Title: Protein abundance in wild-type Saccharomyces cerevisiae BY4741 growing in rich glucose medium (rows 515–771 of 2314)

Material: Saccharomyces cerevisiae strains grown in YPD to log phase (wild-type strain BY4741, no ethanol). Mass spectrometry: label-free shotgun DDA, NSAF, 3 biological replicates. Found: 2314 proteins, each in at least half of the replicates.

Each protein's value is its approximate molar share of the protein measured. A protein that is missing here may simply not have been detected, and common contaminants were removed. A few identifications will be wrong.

GIM4 [P40005]: 490 ppm; PRE10 [P21242]: 490 ppm; TUP1 [P16649]: 490 ppm; COX14 [P39103]: 490 ppm; ERV25 [P54837]: 490 ppm; PWP1 [P21304]: 490 ppm; CLU1 [Q03690]: 490 ppm; ACS2 [P52910]: 490 ppm; RPN12 [P32496]: 490 ppm; YPT32 [P51996]: 490 ppm; YPR127W [Q06494]: 480 ppm; GLO2 [Q05584]: 480 ppm; NEW1 [Q08972]: 480 ppm; UBC13 [P52490]: 480 ppm; CIT1 [P00890]: 480 ppm; NPL3 [Q01560]: 480 ppm; IDI1 [P15496]: 480 ppm; SPN1 [Q06505]: 480 ppm; GRE2 [Q12068]: 480 ppm; YDL086W [Q07505]: 480 ppm; INH1 [P01097]: 480 ppm; ARB1 [P40024]: 480 ppm; CCT8 [P47079]: 480 ppm; GAS1 [P22146]: 480 ppm; HTS1 [P07263]: 480 ppm; LEU1 [P07264]: 480 ppm.
ARC19 [P33204]: 480 ppm; CUB1 [Q08977]: 480 ppm; RPN13 [O13563]: 470 ppm; GIM3 [P53900]: 470 ppm; ILV3 [P39522]: 470 ppm; NCP1 [P16603]: 470 ppm; SEM1 [O94742]: 470 ppm; RPN9 [Q04062]: 460 ppm; GCY1 [P14065]: 460 ppm; CRN1 [Q06440]: 460 ppm; TCP1 [P12612]: 460 ppm; FES1 [P38260]: 460 ppm; DST1 [P07273]: 460 ppm; SAC6 [P32599]: 450 ppm; TRP2 [P00899]: 450 ppm; CUE5 [Q08412]: 450 ppm; ATP16 [Q12165]: 450 ppm; MDG1 [P53885]: 450 ppm; ATP15 [P21306]: 450 ppm; YLR179C [Q06252]: 450 ppm; YET3 [Q07451]: 450 ppm; HIS4 [P00815]: 450 ppm; SEC31 [P38968]: 450 ppm; MTC1 [P47018]: 450 ppm; CBF5 [P33322]: 440 ppm; AAT2 [P23542]: 440 ppm.
CCT7 [P42943]: 440 ppm; ADE8 [P04161]: 440 ppm; PUP2 [P32379]: 440 ppm; TFS1 [P14306]: 440 ppm; NOP6 [Q07623]: 430 ppm; SER33 [P40510]: 430 ppm; ARG1 [P22768]: 430 ppm; GLN1 [P32288]: 430 ppm; ATP3 [P38077]: 430 ppm; HMO1 [Q03973]: 430 ppm; BFR2 [Q06631]: 430 ppm; FMP52 [P40008]: 430 ppm; YSA1 [Q01976]: 430 ppm; CCP1 [P00431]: 430 ppm; RPE1 [P46969]: 430 ppm; MNP1 [P53163]: 430 ppm; ADE3 [P07245]: 430 ppm; RPT3 [P33298]: 430 ppm; RDL2 [Q08742]: 430 ppm; SHP1 [P34223]: 430 ppm; ARL1 [P38116]: 420 ppm; TUF1 [P02992]: 420 ppm; PET9 [P18239]: 420 ppm; ARG4 [P04076]: 420 ppm; NPC2 [Q12408]: 420 ppm; ARO7 [P32178]: 420 ppm.
VMA6 [P32366]: 420 ppm; RPN8 [Q08723]: 420 ppm; SEC21 [P32074]: 420 ppm; RLI1 [Q03195]: 420 ppm; LSM5 [P40089]: 420 ppm; NCL1 [P38205]: 420 ppm; SFA1 [P32771]: 420 ppm; CWP1 [P28319]: 420 ppm; NIP1 [P32497]: 410 ppm; VPS1 [P21576]: 410 ppm; APE2 [P32454]: 410 ppm; GON7 [P46984]: 410 ppm; CAR2 [P07991]: 410 ppm; GRE3 [P38715]: 410 ppm; PEX19 [Q07418]: 410 ppm; TWF1 [P53250]: 410 ppm; RFS1 [P38234]: 410 ppm; RPN1 [P38764]: 410 ppm; EIS1 [Q05050]: 410 ppm; HHT1 [P61830]: 410 ppm; THR1 [P17423]: 410 ppm; CDC12 [P32468]: 400 ppm; MIA40 [P36046]: 400 ppm; HIS7 [P33734]: 400 ppm; YCP4 [P25349]: 400 ppm; NAP1 [P25293]: 400 ppm.
LAT1 [P12695]: 400 ppm; NUG1 [P40010]: 400 ppm; LEU4 [P06208]: 400 ppm; ETT1 [Q08421]: 400 ppm; CBF1 [P17106]: 400 ppm; TSA2 [Q04120]: 400 ppm; SER3 [P40054]: 400 ppm; HEK2 [P38199]: 400 ppm; ARP3 [P47117]: 390 ppm; DAP1 [Q12091]: 390 ppm; MXR1 [P40029]: 390 ppm; DSK2 [P48510]: 390 ppm; ACC1 [Q00955]: 390 ppm; SSE2 [P32590]: 390 ppm; ATP5 [P09457]: 390 ppm; AAH1 [P53909]: 390 ppm; HCR1 [Q05775]: 390 ppm; URA2 [P07259]: 390 ppm; PGM1 [P33401]: 380 ppm; OM45 [P16547]: 380 ppm; AIM41 [Q12032]: 380 ppm; EMG1 [Q06287]: 380 ppm; RPN6 [Q12377]: 380 ppm; PRT1 [P06103]: 380 ppm; PDR16 [P53860]: 380 ppm; NOG1 [Q02892]: 380 ppm.
YLR225C [Q05948]: 380 ppm; UBC1 [P21734]: 370 ppm; PYC2 [P32327]: 370 ppm; DPH5 [P32469]: 370 ppm; CCT6 [P39079]: 370 ppm; RPN10 [P38886]: 370 ppm; RRP5 [Q05022]: 370 ppm; GRX3 [Q03835]: 370 ppm; URA7 [P28274]: 370 ppm; FUM1 [P08417]: 370 ppm; GAR1 [P28007]: 370 ppm; SRV2 [P17555]: 370 ppm; EXG1 [P23776]: 370 ppm; ASF1 [P32447]: 370 ppm; RPT2 [P40327]: 370 ppm; GIR2 [Q03768]: 370 ppm; STF1 [P01098]: 370 ppm; SEC27 [P41811]: 370 ppm; YPT7 [P32939]: 370 ppm; NBR9 [Q08954]: 370 ppm; EDE1 [P34216]: 370 ppm; YCR090C [P25654]: 370 ppm; PDA1 [P16387]: 370 ppm; FUN12 [P39730]: 370 ppm; BAT2 [P47176]: 370 ppm; RBG2 [P53295]: 370 ppm.
YHR020W [P38708]: 370 ppm; PRE7 [P23724]: 370 ppm; SUB1 [P54000]: 370 ppm; RPB9 [P27999]: 360 ppm; REP2 [P03872]: 360 ppm; RAS2 [P01120]: 360 ppm; PTC2 [P39966]: 360 ppm; NSP1 [P14907]: 360 ppm; SSO1 [P32867]: 360 ppm; RGI1 [P40043]: 360 ppm; GTT1 [P40582]: 360 ppm; TPA1 [P40032]: 360 ppm; NFU1 [P32860]: 360 ppm; VTC3 [Q02725]: 360 ppm; COX12 [Q01519]: 360 ppm; YKL033W-A [Q86ZR7]: 360 ppm; DOT5 [P40553]: 360 ppm; GLO3 [P38682]: 360 ppm; RPA49 [Q01080]: 350 ppm; AHA1 [Q12449]: 350 ppm; GCN1 [P33892]: 350 ppm; CAR1 [P00812]: 350 ppm; BBC1 [P47068]: 350 ppm; YOR283W [Q12040]: 350 ppm; CAF20 [P12962]: 350 ppm; RET3 [P53600]: 350 ppm.
GNA1 [P43577]: 350 ppm; LYS1 [P38998]: 350 ppm; NOP12 [Q08208]: 350 ppm; EUG1 [P32474]: 350 ppm; LAP3 [Q01532]: 350 ppm; CDC3 [P32457]: 350 ppm; NHP6B [P11633]: 350 ppm; PHB1 [P40961]: 350 ppm; DID2 [P69771]: 340 ppm; SFH5 [P47008]: 340 ppm; VPS74 [Q06385]: 340 ppm; TUM1 [Q08686]: 340 ppm; LSM3 [P57743]: 340 ppm; SEC28 [P40509]: 340 ppm; YPR148C [Q06523]: 340 ppm; EXP1 [Q07541]: 340 ppm; NOP7 [P53261]: 340 ppm; YGR054W [P53235]: 340 ppm; RPN7 [Q06103]: 340 ppm; PHO88 [P38264]: 340 ppm; CAP1 [P28495]: 340 ppm; GLO1 [P50107]: 340 ppm; PFD1 [P46988]: 340 ppm; NMD3 [P38861]: 340 ppm; PRE3 [P38624]: 340 ppm; YGR130C [P53278]: 330 ppm.
SMI1 [P32566]: 330 ppm; RVS167 [P39743]: 330 ppm; CCT4 [P39078]: 330 ppm; IRC24 [P40580]: 330 ppm; YNL108C [P53929]: 330 ppm; TRX3 [P25372]: 330 ppm; PYC1 [P11154]: 330 ppm; PDX1 [P16451]: 330 ppm; PRD1 [P25375]: 330 ppm; MPP10 [P47083]: 330 ppm; PRC1 [P00729]: 330 ppm; ILV6 [P25605]: 330 ppm; CSR1 [Q06705]: 330 ppm; MMS2 [P53152]: 330 ppm; SEC23 [P15303]: 330 ppm; UBC4 [P15731]: 320 ppm; HSP42 [Q12329]: 320 ppm; COR1 [P07256]: 320 ppm; THO1 [P40040]: 320 ppm; MRI1 [Q06489]: 320 ppm; ATP4 [P05626]: 320 ppm; FPR4 [Q06205]: 320 ppm; LOC1 [P43586]: 320 ppm; GCV3 [P39726]: 320 ppm; RPB11 [P38902]: 320 ppm; RPC40 [P07703]: 320 ppm.
YOR304C-A [O14468]: 320 ppm; HXT7 [P39004]: 320 ppm; PUP3 [P25451]: 320 ppm; TPS1 [Q00764]: 320 ppm; CYB5 [P40312]: 320 ppm; CIS3 [P47001]: 320 ppm; DLD2 [P46681]: 310 ppm; MLC2 [Q06580]: 310 ppm; PDB1 [P32473]: 310 ppm; GRX5 [Q02784]: 310 ppm; UBC9 [P50623]: 310 ppm; TY1B-LR2 [P0C2I5]: 310 ppm; BCY1 [P07278]: 310 ppm; IDH2 [P28241]: 310 ppm; VTC4 [P47075]: 310 ppm; SNF7 [P39929]: 310 ppm; YGK1 [P53144]: 310 ppm; VMA9 [Q3E7B6]: 310 ppm; CNS1 [P33313]: 310 ppm; YJL055W [P47044]: 310 ppm; YOR020W-A [Q3E824]: 310 ppm; PHO11 [P35842]: 310 ppm, detected in 2 of 3; EBP2 [P36049]: 310 ppm.